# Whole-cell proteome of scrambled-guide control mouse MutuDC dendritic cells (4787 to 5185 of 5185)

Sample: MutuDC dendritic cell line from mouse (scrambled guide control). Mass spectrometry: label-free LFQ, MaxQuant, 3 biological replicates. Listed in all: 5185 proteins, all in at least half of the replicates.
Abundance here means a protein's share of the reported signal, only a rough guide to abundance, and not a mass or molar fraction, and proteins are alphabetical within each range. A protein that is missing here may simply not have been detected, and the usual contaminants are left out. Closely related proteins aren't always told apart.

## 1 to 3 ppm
Aars2 (Alanine--tRNA ligase, mitochondrial); Abcb6 (ATP-binding cassette sub-family B member 6); Agpat4 (1-acyl-sn-glycerol-3-phosphate acyltransferase delta); Amd1/Amd2 (S-adenosylmethionine decarboxylase proenzyme 1); Ankrd52 (Serine/threonine-protein phosphatase 6 regulatory ankyrin repeat subunit C); Ankrd54 (Ankyrin repeat domain-containing protein 54); Ap5b1 (AP-5 complex subunit beta-1); Aph1a (Gamma-secretase subunit APH-1A); App (Amyloid-beta precursor protein); Arid3a (AT-rich interactive domain-containing protein 3A).
Arid4b (AT-rich interactive domain-containing protein 4B); Arrdc1 (Arrestin domain-containing protein 1); Asb6 (Ankyrin repeat and SOCS box protein 6); Atf6 (Cyclic AMP-dependent transcription factor ATF-6 alpha); Atg2b (Autophagy-related protein 2 homolog B); Atp11c (Phospholipid-transporting ATPase 11C); Atp6ap2 (Renin receptor); Atpaf1 (ATP synthase mitochondrial F1 complex assembly factor 1); Aven (Cell death regulator Aven); B3galt6 (Beta-1,3-galactosyltransferase 6).
B3gat3 (Galactosylgalactosylxylosylprotein 3-beta-glucuronosyltransferase 3); Bcl2l14 (Apoptosis facilitator Bcl-2-like protein 14); Bicra (BRD4-interacting chromatin-remodeling complex-associated protein); Bloc1s5 (Biogenesis of lysosome-related organelles complex 1 subunit 5); Bloc1s6 (Biogenesis of lysosome-related organelles complex 1 subunit 6); Bmi1 (Polycomb complex protein BMI-1); Bnip2 (BCL2/adenovirus E1B 19 kDa protein-interacting protein 2); Borcs6 (BLOC-1-related complex subunit 6); Bpnt2 (Golgi-resident adenosine 3',5'-bisphosphate 3'-phosphatase); Brca1 (Breast cancer type 1 susceptibility protein homolog).
Brip1 (Fanconi anemia group J protein homolog); C2cd2l (Phospholipid transfer protein C2CD2L); C9orf72 (Guanine nucleotide exchange factor C9orf72 homolog); Camkk2 (Calcium/calmodulin-dependent protein kinase kinase 2); Capn7 (Calpain-7); Ccdc127 (Coiled-coil domain-containing protein 127); Ccm2 (Cerebral cavernous malformations protein 2 homolog); Ccnd1 (G1/S-specific cyclin-D1); Cd72 (B-cell differentiation antigen CD72); Cdk19/Cdk8 (Cyclin-dependent kinase 19).
Cdkn2aipnl (CDKN2AIP N-terminal-like protein); Cenps (Centromere protein S); Cenpt (Centromere protein T); Cetn3 (Centrin-3); Cgref1 (Cell growth regulator with EF hand domain protein 1); Chfr (E3 ubiquitin-protein ligase CHFR); Chmp2b (Charged multivesicular body protein 2b); Clspn (Claspin); Cmc1 (COX assembly mitochondrial protein homolog); Cnep1r1 (Nuclear envelope phosphatase-regulatory subunit 1).
Cnot4 (CCR4-NOT transcription complex subunit 4); Cntrl (Centriolin); Coa5 (Cytochrome c oxidase assembly factor 5); Cobll1 (Cordon-bleu protein-like 1); Commd5 (COMM domain-containing protein 5); Crat (Carnitine O-acetyltransferase); Creld1 (Protein disulfide isomerase Creld1); Ctdsp1 (Carboxy-terminal domain RNA polymerase II polypeptide A small phosphatase 1); Cwf19l2 (CWF19-like protein 2); Cyhr1 (Cysteine and histidine-rich protein 1).
Cyth4 (Cytohesin-4); Ddx59 (Probable ATP-dependent RNA helicase DDX59); Dffb (DNA fragmentation factor subunit beta); Dgke (Diacylglycerol kinase epsilon); Dhx33 (ATP-dependent RNA helicase DHX33); Dnajb14 (DnaJ homolog subfamily B member 14); Dnajc16 (DnaJ homolog subfamily C member 16); Dph6 (Diphthine--ammonia ligase); Dpy19l1 (Protein C-mannosyl-transferase DPY19L1); Dtx2 (Probable E3 ubiquitin-protein ligase DTX2).
Eef1akmt4/Eef1akmt4-Ece2 (EEF1A lysine methyltransferase 4); Epsti1 (Epithelial-stromal interaction protein 1); Erlec1 (Endoplasmic reticulum lectin 1); Ess2 (Splicing factor ESS-2 homolog); Fahd1 (Oxaloacetate tautomerase FAHD1, mitochondrial); Fahd2a (Oxaloacetate tautomerase Fahd2a, mitochondrial); Fam234b (Protein FAM234B); Farp1 (FERM, ARHGEF and pleckstrin domain-containing protein 1); Fbxw11/Btrc (F-box/WD repeat-containing protein 11); Fdx1 (Adrenodoxin, mitochondrial).
Fdxr (NADPH:adrenodoxin oxidoreductase, mitochondrial); Foxk2 (Forkhead box protein K2); Foxred1 (FAD-dependent oxidoreductase domain-containing protein 1); Fsd1l (FSD1-like protein); Fuca1 (Tissue alpha-L-fucosidase); Gba2 (Non-lysosomal glucosylceramidase); Gbp3 (Guanylate-binding protein 3); Ggact (Gamma-glutamylaminecyclotransferase); Gk (Glycerol kinase); Gpatch2l (G patch domain-containing protein 2-like).
Gpr107 (Protein GPR107); Gramd1b (Protein Aster-B); Grap (GRB2-related adapter protein); Gstp1/Gstp2 (Glutathione S-transferase P 1); Guf1 (Translation factor Guf1, mitochondrial); Haus8 (HAUS augmin-like complex subunit 8); Hook2 (Protein Hook homolog 2); Hras (GTPase HRas); Hs2st1 (Heparan sulfate 2-O-sulfotransferase 1); Hscb (Iron-sulfur cluster co-chaperone protein HscB).
Hsd17b8 ((3R)-3-hydroxyacyl-CoA dehydrogenase); Ibtk (Inhibitor of Bruton tyrosine kinase); Ice1 (Little elongation complex subunit 1); Idua (Alpha-L-iduronidase); Igsf8 (Immunoglobulin superfamily member 8); Ilrun (Protein ILRUN); Ilvbl (2-hydroxyacyl-CoA lyase 2); Ing3 (Inhibitor of growth protein 3); Ino80b (INO80 complex subunit B); Ino80c (INO80 complex subunit C).
Inpp5k (Inositol polyphosphate 5-phosphatase K); Ints15 (Integrator complex subunit 15); Iqcb1 (IQ calmodulin-binding motif-containing protein 1); Iqsec1 (IQ motif and SEC7 domain-containing protein 1); Irs2 (Insulin receptor substrate 2); Itgav (Integrin alpha-V); Itpripl1 (Inositol 1,4,5-trisphosphate receptor-interacting protein-like 1); Jak2 (Tyrosine-protein kinase JAK2); Kansl2 (KAT8 regulatory NSL complex subunit 2); Kat5 (Histone acetyltransferase KAT5).
Katnb1 (Katanin p80 WD40 repeat-containing subunit B1); Kbtbd4 (Kelch repeat and BTB domain-containing protein 4); Kdm1b (Lysine-specific histone demethylase 1B); Kdm4a (Lysine-specific demethylase 4A); Khk (Ketohexokinase); Kif13a (Kinesin-like protein KIF13A); Kif18b (Kinesin-like protein KIF18B); Kif3b (Kinesin-like protein KIF3B); Kmt5c (Histone-lysine N-methyltransferase KMT5C); L2hgdh (L-2-hydroxyglutarate dehydrogenase, mitochondrial).
Lpin1 (Phosphatidate phosphatase LPIN1); Lpp (Lipoma-preferred partner homolog); Lrrc14 (Leucine-rich repeat-containing protein 14); Lrrc41 (Leucine-rich repeat-containing protein 41); Madd (MAP kinase-activating death domain protein); Mafk (Transcription factor MafK); Maged1 (Melanoma-associated antigen D1); Map2k7 (Dual specificity mitogen-activated protein kinase kinase 7); Map3k1 (Mitogen-activated protein kinase kinase kinase 1); Map4k2 (Mitogen-activated protein kinase kinase kinase kinase 2).
Mapk7 (Mitogen-activated protein kinase 7); Mastl (Serine/threonine-protein kinase greatwall); Mblac1 (Metallo-beta-lactamase domain-containing protein 1); Mbtd1 (MBT domain-containing protein 1); Mcrip2 (MAPK regulated corepressor interacting protein 2); Mcur1 (Mitochondrial calcium uniporter regulator 1); Mea1 (Male-enhanced antigen 1); Meak7 (MTOR-associated protein MEAK7); Med13 (Mediator of RNA polymerase II transcription subunit 13); Med30 (Mediator of RNA polymerase II transcription subunit 30).
Mettl26 (Methyltransferase-like 26); Mettl3 (N(6)-adenosine-methyltransferase catalytic subunit METTL3); Mfn2 (Mitofusin-2); Mical2 ([F-actin]-monooxygenase MICAL2); Micall1 (MICAL-like protein 1); Mllt10 (Protein AF-10); Mpp7 (MAGUK p55 subfamily member 7); Msi2 (RNA-binding protein Musashi homolog 2); Msl1 (Male-specific lethal 1 homolog); Mtbp (Mdm2-binding protein).
Mtif2 (Translation initiation factor IF-2, mitochondrial); Mtif3 (Translation initiation factor IF-3, mitochondrial); Naa16 (N-alpha-acetyltransferase 16, NatA auxiliary subunit); Nck2 (Cytoplasmic protein NCK2); Ncoa1 (Nuclear receptor coactivator 1); Ncoa7 (Nuclear receptor coactivator 7); Ndufaf3 (NADH dehydrogenase [ubiquinone] 1 alpha subcomplex assembly factor 3); Ndufaf7 (Protein arginine methyltransferase NDUFAF7, mitochondrial); Nefh (Neurofilament heavy polypeptide); Nlrp3 (NACHT, LRR and PYD domains-containing protein 3).
Noa1 (Nitric oxide-associated protein 1); Nr2c2 (Nuclear receptor subfamily 2 group C member 2); Nrde2 (Nuclear exosome regulator NRDE2); Nsd1 (Histone-lysine N-methyltransferase, H3 lysine-36 specific); Ntmt1 (N-terminal Xaa-Pro-Lys N-methyltransferase 1); Nup42 (Nucleoporin NUP42); Orc2 (Origin recognition complex subunit 2); Osbpl2 (Oxysterol-binding protein-related protein 2); Ovca2 (Esterase OVCA2); P2rx7 (P2X purinoceptor 7).
P33monox (Putative monooxygenase p33MONOX); P3h2 (Prolyl 3-hydroxylase 2); Pan3 (PAN2-PAN3 deadenylation complex subunit Pan3); Pank3 (Pantothenate kinase 3); Pank4 (4'-phosphopantetheine phosphatase); Pecr (Peroxisomal trans-2-enoyl-CoA reductase); Pex13 (Peroxisomal membrane protein PEX13); Pex16 (Peroxisomal membrane protein PEX16); Pex39 (Peroxisomal biogenesis factor 39); Pex5 (Peroxisomal targeting signal 1 receptor).
Pex7 (Peroxisomal targeting signal 2 receptor); Pgm2l1 (Glucose 1,6-bisphosphate synthase); Phc3 (Polyhomeotic-like protein 3); Phf12 (PHD finger protein 12); Phf2 (Lysine-specific demethylase PHF2); Phkb (Phosphorylase b kinase regulatory subunit beta); Pigo (GPI ethanolamine phosphate transferase 3, catalytic subunit); Plekhb2 (Pleckstrin homology domain-containing family B member 2); Polr1f (DNA-directed RNA polymerase I subunit RPA43); Polr2k (DNA-directed RNA polymerases I, II, and III subunit RPABC4).
Polr2m (DNA-directed RNA polymerase II subunit GRINL1A); Polr3f (DNA-directed RNA polymerase III subunit RPC6); Polr3g (DNA-directed RNA polymerase III subunit RPC7); Pot1 (Protection of telomeres protein 1); Ppfia2 (Liprin-alpha-2); Ppp2r5b (Serine/threonine-protein phosphatase 2A 56 kDa regulatory subunit beta isoform); Prr12 (Proline-rich protein 12); Psd4 (PH and SEC7 domain-containing protein 4); Ptbp2 (Polypyrimidine tract-binding protein 2); Pten (Phosphatidylinositol 3,4,5-trisphosphate 3-phosphatase and dual-specificity protein phosphatase PTEN).
Ptk2b (Protein-tyrosine kinase 2-beta); Ptpra (Receptor-type tyrosine-protein phosphatase alpha); Pus7l (Pseudouridylate synthase PUS7L); Q5EBG8 (Uncharacterized protein C1orf50 homolog); Q8K039 (Uncharacterized protein KIAA1143 homolog); Qtrt2 (Queuine tRNA-ribosyltransferase accessory subunit 2); Rab30 (Ras-related protein Rab-30); Rabl3 (Rab-like protein 3); Rassf1 (Ras association domain-containing protein 1); Rb1cc1 (RB1-inducible coiled-coil protein 1).
Rbmx2 (RNA-binding motif protein, X-linked 2); Rbsn (Rabenosyn-5); Rdh14 (Retinol dehydrogenase 14); Rec8 (Meiotic recombination protein REC8 homolog); Retreg2 (Reticulophagy regulator 2); Rlim (E3 ubiquitin-protein ligase RLIM); Rnf220 (E3 ubiquitin-protein ligase Rnf220); rp9 (Retinitis pigmentosa 9 protein homolog); Rps6kb2 (Ribosomal protein S6 kinase beta-2); Rps6kc1 (Ribosomal protein S6 kinase delta-1).
Rptor (Regulatory-associated protein of mTOR); Rpusd2 (Pseudouridylate synthase RPUSD2); Rrp36 (Ribosomal RNA processing protein 36 homolog); Rubcn (Run domain Beclin-1-interacting and cysteine-rich domain-containing protein); Rufy2 (RUN and FYVE domain-containing protein 2); Sdf2 (Stromal cell-derived factor 2); Senp6 (Sentrin-specific protease 6); Senp7 (Sentrin-specific protease 7); Septin3 (Neuronal-specific septin-3); Sestd1 (SEC14 domain and spectrin repeat-containing protein 1).
Sgo1 (Shugoshin 1); Siae (Sialate O-acetylesterase); Slc20a1 (Sodium-dependent phosphate transporter 1); Slc30a1 (Proton-coupled zinc antiporter SLC30A1); Slc38a10 (Solute carrier family 38 member 10); Slc39a6 (Zinc transporter ZIP6); Slfn9 (Schlafen family member 9); Slmap (Sarcolemmal membrane-associated protein); Smad3 (Mothers against decapentaplegic homolog 3); Smad5 (Mothers against decapentaplegic homolog 5).
Smg9 (Nonsense-mediated mRNA decay factor SMG9); Snupn (Snurportin-1); Snx20 (Sorting nexin-20); Snx4 (Sorting nexin-4); Sp2 (Transcription factor Sp2); Spag5 (Sperm-associated antigen 5); Specc1l (Cytospin-A); Spi1 (Transcription factor PU.1); Srf (Serum response factor); Stx16 (Syntaxin-16).
Stx2 (Syntaxin-2); Stxbp1 (Syntaxin-binding protein 1); Suox (Sulfite oxidase, mitochondrial); Syne1 (Nesprin-1); Taf2 (Transcription initiation factor TFIID subunit 2); Tamm41 (Phosphatidate cytidylyltransferase, mitochondrial); Taok2 (Serine/threonine-protein kinase TAO2); Tasor2 (Protein TASOR 2); Tbc1d2b (TBC1 domain family member 2B); Tbck (TBC domain-containing protein kinase-like protein).
Tcf19 (Transcription factor 19-like protein); Tdrd3 (Tudor domain-containing protein 3); Tent4b (Terminal nucleotidyltransferase 4B); Tfb1m (Dimethyladenosine transferase 1, mitochondrial); Them4 (Acyl-coenzyme A thioesterase THEM4); Tiam1 (Rho guanine nucleotide exchange factor TIAM1); Timm10b (Mitochondrial import inner membrane translocase subunit Tim10 B); Timm17a (Mitochondrial import inner membrane translocase subunit Tim17-A); Tkfc (Triokinase/FMN cyclase); Tlk2 (Serine/threonine-protein kinase tousled-like 2).
Tmco6 (Transmembrane and coiled-coil domain-containing protein 6); Tmem245 (Transmembrane protein 245); Tnrc6a (Trinucleotide repeat-containing gene 6A protein); Top3a (DNA topoisomerase 3-alpha); Tpcn1 (Two pore calcium channel protein 1); Trim27 (Zinc finger protein RFP); Trim32 (E3 ubiquitin-protein ligase TRIM32); Trim34a (E3 ubiquitin-protein ligase TRIM34A); Tspyl1 (Testis-specific Y-encoded-like protein 1); Tsr2 (Pre-rRNA-processing protein TSR2 homolog).
Tssc4 (U5 small nuclear ribonucleoprotein TSSC4); Ttk (Dual specificity protein kinase TTK); Ubr1 (E3 ubiquitin-protein ligase UBR1); Ubxn6 (UBX domain-containing protein 6); Usp16 (Ubiquitin carboxyl-terminal hydrolase 16); Utp14b (U3 small nucleolar RNA-associated protein 14 homolog B); Uxt (Protein UXT); Wdr45 (WD repeat domain phosphoinositide-interacting protein 4); Wdr73 (Integrator complex assembly factor WDR73); Xpnpep3 (Xaa-Pro aminopeptidase 3).
Xxylt1 (Xyloside xylosyltransferase 1); Xylb (Xylulose kinase); Yeats2 (YEATS domain-containing protein 2); Zdhhc17 (Palmitoyltransferase ZDHHC17); Zfyve26 (Zinc finger FYVE domain-containing protein 26); Znf106 (Zinc finger protein 106); Znf668 (Zinc finger protein 668); Znf800 (Zinc finger protein 800); Znhit3 (Zinc finger HIT domain-containing protein 3).

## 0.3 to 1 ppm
Aar2 (Protein AAR2 homolog); Abl2 (Tyrosine-protein kinase ABL2); Agtpbp1 (Cytosolic carboxypeptidase 1); Akirin2 (Akirin-2); Alkbh3 (Alpha-ketoglutarate-dependent dioxygenase alkB homolog 3); Ankrd39 (Ankyrin repeat domain-containing protein 39); Ap1g2 (AP-1 complex subunit gamma-like 2); Ap5z1 (AP-5 complex subunit zeta-1); Arhgap12 (Rho GTPase-activating protein 12); Arsa (Arylsulfatase A); Atg101 (Autophagy-related protein 101); Bckdha (2-oxoisovalerate dehydrogenase subunit alpha, mitochondrial); Clcn7 (H(+)/Cl(-) exchange transporter 7); Clec9a (C-type lectin domain family 9 member A); Coq3 (Ubiquinone biosynthesis O-methyltransferase, mitochondrial); Coq5 (2-methoxy-6-polyprenyl-1,4-benzoquinol methylase, mitochondrial); Cry1 (Cryptochrome-1); Dennd4c (DENN domain-containing protein 4C); Dgkz (Diacylglycerol kinase zeta); Dhrs11 (Dehydrogenase/reductase SDR family member 11); Dtnb (Dystrobrevin beta); Dusp10 (Dual specificity protein phosphatase 10); Dym (Dymeclin); Eapp (E2F-associated phosphoprotein); Ect2 (Protein ECT2); Epc1 (Enhancer of polycomb homolog 1); Fbxo30 (F-box only protein 30).
Fgfr1 (Fibroblast growth factor receptor 1); Gfod1 (Glucose-fructose oxidoreductase domain-containing protein 1); Gga2 (ADP-ribosylation factor-binding protein GGA2); Ggnbp2 (Gametogenetin-binding protein 2); Gna15 (Guanine nucleotide-binding protein subunit alpha-15); Hax1 (HCLS1-associated protein X-1); Hdac10 (Polyamine deacetylase HDAC10); Ifi203 (Interferon-activable protein 203); Kif1b (Kinesin-like protein KIF1B); Krit1 (Krev interaction trapped protein 1); Mars2 (Methionine--tRNA ligase, mitochondrial); Mcph1 (Microcephalin); Mipep (Mitochondrial intermediate peptidase); Mlxip (MLX-interacting protein); Msl2 (E3 ubiquitin-protein ligase MSL2); Mterf3 (Transcription termination factor 3, mitochondrial); Mtrf1l (Peptide chain release factor 1-like, mitochondrial); Nrros (Transforming growth factor beta activator LRRC33); Ntpcr (Cancer-related nucleoside-triphosphatase homolog); Oxsm (3-oxoacyl-[acyl-carrier-protein] synthase, mitochondrial); Pcbp3 (Poly(rC)-binding protein 3); Pctp (Phosphatidylcholine transfer protein); Pdpr (Pyruvate dehydrogenase phosphatase regulatory subunit, mitochondrial); Phlpp2 (PH domain leucine-rich repeat-containing protein phosphatase 2); Phrf1 (PHD and RING finger domain-containing protein 1); Ppcs (Phosphopantothenate--cysteine ligase); Ptcd1 (Pentatricopeptide repeat-containing protein 1, mitochondrial).
Pyroxd1 (Pyridine nucleotide-disulfide oxidoreductase domain-containing protein 1); Rab23 (Ras-related protein Rab-23); Rbpms (RNA-binding protein with multiple splicing); Rhbdf2 (Inactive rhomboid protein 2); Rnf181 (E3 ubiquitin-protein ligase RNF181); Rras2 (Ras-related protein R-Ras2); Sdc3 (Syndecan-3); Siglec5 (Sialic acid-binding Ig-like lectin 5); Sirt6 (NAD-dependent protein deacylase sirtuin-6); Skil (Ski-like protein); Slc10a7 (Sodium/bile acid cotransporter 7); Slc12a7 (Solute carrier family 12 member 7); Smg6 (Telomerase-binding protein EST1A); Smim12 (Small integral membrane protein 12); Snrnp25 (U11/U12 small nuclear ribonucleoprotein 25 kDa protein); Snx25 (Sorting nexin-25); Spg7 (Mitochondrial inner membrane m-AAA protease component paraplegin); Stau2 (Double-stranded RNA-binding protein Staufen homolog 2); Stk11 (Serine/threonine-protein kinase STK11); Sugp2 (SURP and G-patch domain-containing protein 2); Suv39h2 (Histone-lysine N-methyltransferase SUV39H2); Tbc1d25 (TBC1 domain family member 25); Terf1 (Telomeric repeat-binding factor 1); Tprg1l (Tumor protein p63-regulated gene 1-like protein); Trpv4 (Transient receptor potential cation channel subfamily V member 4); Tsc1 (Hamartin); Tsen54 (tRNA-splicing endonuclease subunit Sen54).
Ube3b (Ubiquitin-protein ligase E3B); Usp40 (Ubiquitin carboxyl-terminal hydrolase 40); Vps13b (Intermembrane lipid transfer protein VPS13B); Xpo6 (Exportin-6); Zfp36l1 (mRNA decay activator protein ZFP36L1); Znf131 (Zinc finger protein 131); Znf280d (Zinc finger protein 280D).

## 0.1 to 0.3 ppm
Tppp3 (Tubulin polymerization-promoting protein family member 3); Zfp292 (Zinc finger protein 292).